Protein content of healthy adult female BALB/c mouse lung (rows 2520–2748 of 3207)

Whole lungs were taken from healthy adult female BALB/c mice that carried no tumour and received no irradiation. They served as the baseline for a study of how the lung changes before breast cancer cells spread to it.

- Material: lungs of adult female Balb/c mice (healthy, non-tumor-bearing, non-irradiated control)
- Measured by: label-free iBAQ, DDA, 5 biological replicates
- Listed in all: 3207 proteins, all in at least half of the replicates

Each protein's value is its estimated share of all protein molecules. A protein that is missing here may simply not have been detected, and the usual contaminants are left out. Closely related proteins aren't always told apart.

2520. Nasp Nuclear autoantigenic sperm protein [Q99MD9] — 4.5 ppm
2521. Asl Argininosuccinate lyase [Q91YI0] — 4.4 ppm
2522. Psmd3 26S proteasome non-ATPase regulatory subunit 3 [P14685] — 4.4 ppm
2523. Pik3r1 Phosphatidylinositol 3-kinase regulatory subunit alpha [P26450] — 4.4 ppm
2524. Stmnd1 Stathmin domain-containing protein 1 [Q6P3A1] — 4.4 ppm
2525. Armc1 Armadillo repeat-containing protein 1 [Q9D7A8] — 4.4 ppm
2526. Eif4g3 Eukaryotic translation initiation factor 4 gamma 3 [Q80XI3] — 4.4 ppm
2527. Ankle2 Ankyrin repeat and LEM domain-containing protein 2 [Q6P1H6] — 4.4 ppm
2528. Dnajc3 DnaJ homolog subfamily C member 3 [Q91YW3] — 4.4 ppm
2529. Bckdhb 2-oxoisovalerate dehydrogenase subunit beta, mitochondrial [Q6P3A8] — 4.4 ppm
2530. Itsn1 Intersectin-1 [Q9Z0R4] — 4.4 ppm
2531. Hsph1 Heat shock protein 105 kDa [Q61699] — 4.4 ppm
2532. Psph Phosphoserine phosphatase [Q99LS3] — 4.4 ppm
2533. Rab31 Ras-related protein Rab-31 [Q921E2] — 4.4 ppm
2534. C2cd2l Phospholipid transfer protein C2CD2L [Q80X80] — 4.3 ppm
2535. Mat2a S-adenosylmethionine synthase isoform type-2 [Q3THS6] — 4.3 ppm
2536. Cracr2b EF-hand calcium-binding domain-containing protein 4A [Q80ZJ8] — 4.3 ppm
2537. Abhd11 sn-1-specific diacylglycerol lipase ABHD11 [Q8K4F5] — 4.3 ppm
2538. Ccdc93 Coiled-coil domain-containing protein 93 [Q7TQK5] — 4.3 ppm
2539. Golm2 Protein GOLM2 [Q6P2L7] — 4.3 ppm
2540. Hnrnpll Heterogeneous nuclear ribonucleoprotein L-like [Q921F4] — 4.3 ppm
2541. Hmgcl Hydroxymethylglutaryl-CoA lyase, mitochondrial [P38060] — 4.2 ppm
2542. Cd163 Scavenger receptor cysteine-rich type 1 protein M130 [Q2VLH6] — 4.2 ppm
2543. Mff Mitochondrial fission factor [Q6PCP5] — 4.2 ppm
2544. Clpp ATP-dependent Clp protease proteolytic subunit, mitochondrial [O88696] — 4.2 ppm
2545. Arhgef18 Rho guanine nucleotide exchange factor 18 [Q6P9R4] — 4.2 ppm
2546. Arhgap45 Rho GTPase-activating protein 45 [Q3TBD2] — 4.2 ppm
2547. Stk4 Serine/threonine-protein kinase 4 [Q9JI11] — 4.2 ppm
2548. Slc9a1 Sodium/hydrogen exchanger 1 [Q61165] — 4.2 ppm
2549. Unk RING finger protein unkempt homolog [Q8BL48] — 4.2 ppm
2550. Arpc1a Actin-related protein 2/3 complex subunit 1A [Q9R0Q6] — 4.2 ppm
2551. Cert1 Ceramide transfer protein [Q9EQG9] — 4.2 ppm
2552. Srrm1 Serine/arginine repetitive matrix protein 1 [Q52KI8] — 4.1 ppm
2553. Cyp2s1 Cytochrome P450 2S1 [Q9DBX6] — 4.1 ppm
2554. Ap2a1 AP-2 complex subunit alpha-1 [P17426] — 4.1 ppm
2555. Apeh Acylamino-acid-releasing enzyme [Q8R146] — 4.1 ppm
2556. Cc2d1b Coiled-coil and C2 domain-containing protein 1B [Q8BRN9] — 4.1 ppm
2557. Iqsec1 IQ motif and SEC7 domain-containing protein 1 [Q8R0S2] — 4.1 ppm
2558. Irf9 Interferon regulatory factor 9 [Q61179] — 4.1 ppm
2559. Faf2 FAS-associated factor 2 [Q3TDN2] — 4.1 ppm
2560. Zeb2 Zinc finger E-box-binding homeobox 2 [Q9R0G7] — 4.1 ppm
2561. Cfb Complement factor B [P04186] — 4.1 ppm
2562. Gpd2 Glycerol-3-phosphate dehydrogenase, mitochondrial [Q64521] — 4.1 ppm
2563. Pkp4 Plakophilin-4 [Q68FH0] — 4.1 ppm
2564. Adam10 Disintegrin and metalloproteinase domain-containing protein 10 [O35598] — 4 ppm
2565. Ctdspl2 CTD small phosphatase-like protein 2 [Q8BG15] — 4 ppm
2566. Cops2 COP9 signalosome complex subunit 2 [P61202] — 4 ppm
2567. Steap3 Metalloreductase STEAP3 [Q8CI59] — 4 ppm
2568. Col5a1 Collagen alpha-1(V) chain [O88207] — 4 ppm
2569. Fermt3 Fermitin family homolog 3 [Q8K1B8] — 4 ppm
2570. Fmnl1 Formin-like protein 1 [Q9JL26] — 4 ppm
2571. Zw10 Centromere/kinetochore protein zw10 homolog [O54692] — 4 ppm
2572. Sdr39u1 Epimerase family protein SDR39U1 [Q5M8N4] — 4 ppm
2573. Cep57 Centrosomal protein of 57 kDa [Q8CEE0] — 4 ppm
2574. R3hcc1l Coiled-coil domain-containing protein R3HCC1L [Q8BJM3] — 4 ppm
2575. Cdo1 Cysteine dioxygenase type 1 [P60334] — 3.9 ppm
2576. Mbl2 Mannose-binding protein C [P41317] — 3.9 ppm
2577. Twf2 Twinfilin-2 [Q9Z0P5] — 3.9 ppm
2578. Ift74 Intraflagellar transport protein 74 homolog [Q8BKE9] — 3.9 ppm
2579. Serping1 Plasma protease C1 inhibitor [P97290] — 3.9 ppm
2580. Dhrs1 Dehydrogenase/reductase SDR family member 1 [Q99L04] — 3.9 ppm
2581. Akap13 A-kinase anchor protein 13 [E9Q394] — 3.9 ppm
2582. Mink1 Misshapen-like kinase 1 [Q9JM52] — 3.9 ppm
2583. Spice1 Spindle and centriole-associated protein 1 [Q8C804] — 3.9 ppm
2584. Pard3b Partitioning defective 3 homolog B [Q9CSB4] — 3.9 ppm
2585. Map2k2 Dual specificity mitogen-activated protein kinase kinase 2 [Q63932] — 3.9 ppm
2586. Slc25a12 Electrogenic aspartate/glutamate antiporter SLC25A12, mitochondrial [Q8BH59] — 3.8 ppm
2587. Ctcf Transcriptional repressor CTCF [Q61164] — 3.8 ppm
2588. Rcn2 Reticulocalbin-2 [Q8BP92] — 3.8 ppm
2589. Nmi N-myc-interactor [O35309] — 3.8 ppm
2590. Kazn Kazrin [Q69ZS8] — 3.8 ppm
2591. Ube2h Ubiquitin-conjugating enzyme E2 H [P62257] — 3.8 ppm
2592. Tmx4 Thioredoxin-related transmembrane protein 4 [Q8C0L0] — 3.8 ppm
2593. Vps26a Vacuolar protein sorting-associated protein 26A [P40336] — 3.8 ppm
2594. Stxbp3 Syntaxin-binding protein 3 [Q60770] — 3.8 ppm
2595. Evl Ena/VASP-like protein [P70429] — 3.8 ppm
2596. Ctnnbl1 Beta-catenin-like protein 1 [Q9CWL8] — 3.8 ppm
2597. Mmrn1 Multimerin-1 [B2RPV6] — 3.8 ppm
2598. Kiaa0513 Uncharacterized protein KIAA0513 [Q8R0A7] — 3.8 ppm
2599. Rock1 Rho-associated protein kinase 1 [P70335] — 3.8 ppm
2600. Ifi203 Interferon-activable protein 203 [O35368] — 3.7 ppm
2601. Oxsr1 Serine/threonine-protein kinase OSR1 [Q6P9R2] — 3.7 ppm
2602. Cpsf7 Cleavage and polyadenylation specificity factor subunit 7 [Q8BTV2] — 3.7 ppm
2603. Baz1b Tyrosine-protein kinase BAZ1B [Q9Z277] — 3.7 ppm
2604. Sae1 SUMO-activating enzyme subunit 1 [Q9R1T2] — 3.7 ppm
2605. Nudt21 Cleavage and polyadenylation specificity factor subunit 5 [Q9CQF3] — 3.7 ppm
2606. Gars1 Glycine--tRNA ligase [Q9CZD3] — 3.7 ppm
2607. Adpgk ADP-dependent glucokinase [Q8VDL4] — 3.7 ppm
2608. Lama5 Laminin subunit alpha-5 [Q61001] — 3.7 ppm
2609. Actl6a Actin-like protein 6A [Q9Z2N8] — 3.7 ppm
2610. Eps15l1 Epidermal growth factor receptor substrate 15-like 1 [Q60902] — 3.7 ppm
2611. Pole3 DNA polymerase epsilon subunit 3 [Q9JKP7] — 3.7 ppm
2612. Gigyf2 GRB10-interacting GYF protein 2 [Q6Y7W8] — 3.7 ppm
2613. Hk1 Hexokinase-1 [P17710] — 3.7 ppm
2614. Rnf181 E3 ubiquitin-protein ligase RNF181 [Q9CY62] — 3.7 ppm
2615. Col14a1 Collagen alpha-1(XIV) chain [Q80X19] — 3.7 ppm
2616. Gpc1 Glypican-1 [Q9QZF2] — 3.7 ppm
2617. Magohb/Magoh Protein mago nashi homolog 2 [Q9CQL1] — 3.7 ppm
2618. Inpp5d Phosphatidylinositol 3,4,5-trisphosphate 5-phosphatase 1 [Q9ES52] — 3.6 ppm
2619. Eftud2 116 kDa U5 small nuclear ribonucleoprotein component [O08810] — 3.6 ppm
2620. Znf638 Zinc finger protein 638 [Q61464] — 3.6 ppm
2621. Itga2 Integrin alpha-2 [Q62469] — 3.6 ppm
2622. Slc1a5 Neutral amino acid transporter B(0) [P51912] — 3.6 ppm
2623. Zyg11b Protein zyg-11 homolog B [Q3UFS0] — 3.6 ppm
2624. Dctn4 Dynactin subunit 4 [Q8CBY8] — 3.6 ppm
2625. Gltp Glycolipid transfer protein [Q9JL62] — 3.6 ppm
2626. Smarcb1 SWI/SNF-related matrix-associated actin-dependent regulator of chromatin subfamily B member 1 [Q9Z0H3] — 3.6 ppm
2627. Ctsa Lysosomal protective protein [P16675] — 3.5 ppm
2628. Trnt1 CCA tRNA nucleotidyltransferase 1, mitochondrial [Q8K1J6] — 3.5 ppm
2629. Erap1 Endoplasmic reticulum aminopeptidase 1 [Q9EQH2] — 3.5 ppm
2630. Hsdl2 Hydroxysteroid dehydrogenase-like protein 2 [Q2TPA8] — 3.5 ppm
2631. Mmrn2 Multimerin-2 [A6H6E2] — 3.5 ppm
2632. Erlin2/Erlin1 Erlin-2 [Q8BFZ9] — 3.5 ppm
2633. Prkcd Protein kinase C delta type [P28867] — 3.5 ppm
2634. Ddb1 DNA damage-binding protein 1 [Q3U1J4] — 3.5 ppm
2635. Elf1 ETS-related transcription factor Elf-1 [Q60775] — 3.5 ppm
2636. Pgp Glycerol-3-phosphate phosphatase [Q8CHP8] — 3.5 ppm
2637. Sirt2 NAD-dependent protein deacetylase sirtuin-2 [Q8VDQ8] — 3.5 ppm
2638. Stard13 StAR-related lipid transfer protein 13 [Q923Q2] — 3.5 ppm
2639. Leng1 Leukocyte receptor cluster member 1 homolog [Q9DB98] — 3.5 ppm
2640. Abcd3 ATP-binding cassette sub-family D member 3 [P55096] — 3.4 ppm
2641. Sh3pxd2a SH3 and PX domain-containing protein 2A [O89032] — 3.4 ppm
2642. Farsb Phenylalanine--tRNA ligase beta subunit [Q9WUA2] — 3.4 ppm
2643. Stau1 Double-stranded RNA-binding protein Staufen homolog 1 [Q9Z108] — 3.4 ppm
2644. Gak Cyclin-G-associated kinase [Q99KY4] — 3.4 ppm
2645. Arhgap25 Rho GTPase-activating protein 25 [Q8BYW1] — 3.4 ppm
2646. Sfxn1 Sideroflexin-1 [Q99JR1] — 3.4 ppm
2647. Vrk1 Serine/threonine-protein kinase VRK1 [Q80X41] — 3.4 ppm
2648. Msl1 Male-specific lethal 1 homolog [Q6PDM1] — 3.4 ppm
2649. Pde6c Cone cGMP-specific 3',5'-cyclic phosphodiesterase subunit alpha' [Q91ZQ1] — 3.4 ppm
2650. Lactb2 Endoribonuclease LACTB2 [Q99KR3] — 3.4 ppm
2651. Lancl1 Glutathione S-transferase LANCL1 [O89112] — 3.4 ppm
2652. Farp1 FERM, ARHGEF and pleckstrin domain-containing protein 1 [F8VPU2] — 3.4 ppm
2653. Mphosph10 U3 small nucleolar ribonucleoprotein protein MPP10 [Q810V0] — 3.4 ppm
2654. Usf1 Upstream stimulatory factor 1 [Q61069] — 3.4 ppm
2655. Scfd1 Sec1 family domain-containing protein 1 [Q8BRF7] — 3.4 ppm
2656. Smc3 Structural maintenance of chromosomes protein 3 [Q9CW03] — 3.3 ppm
2657. Cul4b Cullin-4B [A2A432] — 3.3 ppm
2658. Pfkp ATP-dependent 6-phosphofructokinase, platelet type [Q9WUA3] — 3.3 ppm
2659. Fkbp10 Peptidyl-prolyl cis-trans isomerase FKBP10 [Q61576] — 3.3 ppm
2660. Med15 Mediator of RNA polymerase II transcription subunit 15 [Q924H2] — 3.3 ppm
2661. Acvrl1 Activin receptor type-1-like [Q61288] — 3.3 ppm
2662. Kpna2 Importin subunit alpha-1 [P52293] — 3.3 ppm
2663. Zfr Zinc finger RNA-binding protein [O88532] — 3.3 ppm
2664. Dnajc1 DnaJ homolog subfamily C member 1 [Q61712] — 3.3 ppm
2665. Gtf2b Transcription initiation factor IIB [P62915] — 3.3 ppm
2666. Gtf2i General transcription factor II-I [Q9ESZ8] — 3.3 ppm
2667. Tnrc6b Trinucleotide repeat-containing gene 6B protein [Q8BKI2] — 3.3 ppm
2668. Cd99l2 CD99 antigen-like protein 2 [Q8BIF0] — 3.3 ppm
2669. Sowahc Ankyrin repeat domain-containing protein SOWAHC [Q8C0J6] — 3.3 ppm
2670. Zeb1 Zinc finger E-box-binding homeobox 1 [Q64318] — 3.3 ppm
2671. Npepl1 Probable aminopeptidase NPEPL1 [Q6NSR8] — 3.3 ppm
2672. Sf3b3 Splicing factor 3B subunit 3 [Q921M3] — 3.3 ppm
2673. Sh3pxd2b SH3 and PX domain-containing protein 2B [A2AAY5] — 3.3 ppm
2674. Hspa4l Heat shock 70 kDa protein 4L [P48722] — 3.3 ppm
2675. Arhgef12 Rho guanine nucleotide exchange factor 12 [Q8R4H2] — 3.3 ppm
2676. Gtpbp1 GTP-binding protein 1 [O08582] — 3.3 ppm
2677. Arhgef6 Rho guanine nucleotide exchange factor 6 [Q8K4I3] — 3.3 ppm
2678. Ptbp3 Polypyrimidine tract-binding protein 3 [Q8BHD7] — 3.2 ppm
2679. Tom1 Target of Myb1 membrane trafficking protein [O88746] — 3.2 ppm
2680. Ykt6 Synaptobrevin homolog YKT6 [Q9CQW1] — 3.2 ppm
2681. Ncf1 Neutrophil cytosol factor 1 [Q09014] — 3.2 ppm
2682. Gpc4 Glypican-4 [P51655] — 3.2 ppm
2683. Eif3l Eukaryotic translation initiation factor 3 subunit L [Q8QZY1] — 3.2 ppm
2684. Vps36 Vacuolar protein-sorting-associated protein 36 [Q91XD6] — 3.2 ppm
2685. Hccs Holocytochrome c-type synthase [P53702] — 3.2 ppm
2686. Myom1 Myomesin-1 [Q62234] — 3.2 ppm
2687. Reck Reversion-inducing cysteine-rich protein with Kazal motifs [Q9Z0J1] — 3.2 ppm
2688. Mrtfa Myocardin-related transcription factor A [Q8K4J6] — 3.2 ppm
2689. Lnpep Leucyl-cystinyl aminopeptidase [Q8C129] — 3.2 ppm
2690. Dnajc21 DnaJ homolog subfamily C member 21 [E9Q8D0] — 3.2 ppm
2691. Sart3 Spliceosome associated factor 3, U4/U6 recycling protein [Q9JLI8] — 3.2 ppm
2692. Wdr37 WD repeat-containing protein 37 [Q8CBE3] — 3.1 ppm
2693. Rpap3 RNA polymerase II-associated protein 3 [Q9D706] — 3.1 ppm
2694. Stat1 Signal transducer and activator of transcription 1 [P42225] — 3.1 ppm
2695. Tars1 Threonine--tRNA ligase 1, cytoplasmic [Q9D0R2] — 3.1 ppm
2696. Apbb2 Amyloid beta precursor protein binding family B member 2 [Q9DBR4] — 3.1 ppm
2697. Nrcam Neuronal cell adhesion molecule [Q810U4] — 3.1 ppm
2698. Zgpat Zinc finger CCCH-type with G patch domain-containing protein [Q8VDM1] — 3.1 ppm
2699. Pald1 Paladin [P70261] — 3.1 ppm
2700. Tsga10 Testis-specific gene 10 protein [Q6NY15] — 3.1 ppm
2701. Msi2 RNA-binding protein Musashi homolog 2 [Q920Q6] — 3.1 ppm
2702. Fam89b Leucine repeat adapter protein 25 [Q9QUI1] — 3.1 ppm
2703. Slc12a2 Solute carrier family 12 member 2 [P55012] — 3.1 ppm
2704. Inpp1 Inositol polyphosphate 1-phosphatase [P49442] — 3.1 ppm
2705. Clasp2 CLIP-associating protein 2 [Q8BRT1] — 3.1 ppm
2706. Srp54 Signal recognition particle subunit SRP54 [P14576] — 3.1 ppm
2707. Plaa Phospholipase A-2-activating protein [P27612] — 3.1 ppm
2708. Trim16 Tripartite motif-containing protein 16 [Q99PP9] — 3.1 ppm
2709. Zc3h13 Zinc finger CCCH domain-containing protein 13 [E9Q784] — 3.1 ppm
2710. Cnp 2',3'-cyclic-nucleotide 3'-phosphodiesterase [P16330] — 3.1 ppm
2711. Nup35 Nucleoporin NUP35 [Q8R4R6] — 3.1 ppm
2712. Kpna6/Kpna1 Importin subunit alpha-7 [O35345] — 3 ppm
2713. Rbm15 RNA-binding protein 15 [Q0VBL3] — 3 ppm
2714. Os9 Protein OS-9 [Q8K2C7] — 3 ppm
2715. Znf326 DBIRD complex subunit ZNF326 [O88291] — 3 ppm
2716. Arhgef15 Rho guanine nucleotide exchange factor 15 [Q5FWH6] — 3 ppm
2717. Fkbp7 Peptidyl-prolyl cis-trans isomerase FKBP7 [O54998] — 3 ppm
2718. Pdcl Phosducin-like protein [Q9DBX2] — 3 ppm
2719. Impdh1 Inosine-5'-monophosphate dehydrogenase 1 [P50096] — 3 ppm
2720. Paxbp1 PAX3- and PAX7-binding protein 1 [P58501] — 2.9 ppm
2721. Pds5a Sister chromatid cohesion protein PDS5 homolog A [Q6A026] — 2.9 ppm
2722. Abi2 Abl interactor 2 [P62484] — 2.9 ppm
2723. Nagpa N-acetylglucosamine-1-phosphodiester alpha-N-acetylglucosaminidase [Q8BJ48] — 2.9 ppm
2724. Sp110 Sp110 nuclear body protein [Q8BVK9] — 2.9 ppm
2725. Fez2 Fasciculation and elongation protein zeta-2 [Q6TYB5] — 2.9 ppm
2726. Eif3e Eukaryotic translation initiation factor 3 subunit E [P60229] — 2.9 ppm
2727. Mccc1 Methylcrotonoyl-CoA carboxylase subunit alpha, mitochondrial [Q99MR8] — 2.9 ppm
2728. Isyna1 Inositol-3-phosphate synthase 1 [Q9JHU9] — 2.9 ppm
2729. Irs2 Insulin receptor substrate 2 [P81122] — 2.9 ppm
2730. Xaf1 XIAP-associated factor 1 [Q5NBU8] — 2.9 ppm
2731. Stat5b Signal transducer and activator of transcription 5B [P42232] — 2.9 ppm
2732. Lrrk1 Leucine-rich repeat serine/threonine-protein kinase 1 [Q3UHC2] — 2.9 ppm
2733. Arhgap29 Rho GTPase-activating protein 29 [Q8CGF1] — 2.9 ppm
2734. Pih1d1 PIH1 domain-containing protein 1 [Q9CQJ2] — 2.9 ppm
2735. Ccny Cyclin-Y [Q8BGU5] — 2.9 ppm
2736. Uchl3 Ubiquitin carboxyl-terminal hydrolase isozyme L3 [Q9JKB1] — 2.9 ppm
2737. Myo1d Unconventional myosin-Id [Q5SYD0] — 2.9 ppm
2738. Leo1 RNA polymerase-associated protein LEO1 [Q5XJE5] — 2.9 ppm
2739. Arhgap22 Rho GTPase-activating protein 22 [Q8BL80] — 2.9 ppm
2740. Actr10 Actin-related protein 10 [Q9QZB7] — 2.8 ppm
2741. Nae1 NEDD8-activating enzyme E1 regulatory subunit [Q8VBW6] — 2.8 ppm
2742. Txndc9 Thioredoxin domain-containing protein 9 [Q9CQ79] — 2.8 ppm
2743. Pcyox1 Prenylcysteine oxidase 1 [Q9CQF9] — 2.8 ppm
2744. Nebl Nebulette [Q0II04] — 2.8 ppm
2745. Nectin3 Nectin-3 [Q9JLB9] — 2.8 ppm
2746. Nsd3 Histone-lysine N-methyltransferase NSD3 [Q6P2L6] — 2.8 ppm
2747. Usp39 Ubiquitin carboxyl-terminal hydrolase 39 [Q3TIX9] — 2.8 ppm
2748. Chordc1 Cysteine and histidine-rich domain-containing protein 1 [Q9D1P4] — 2.8 ppm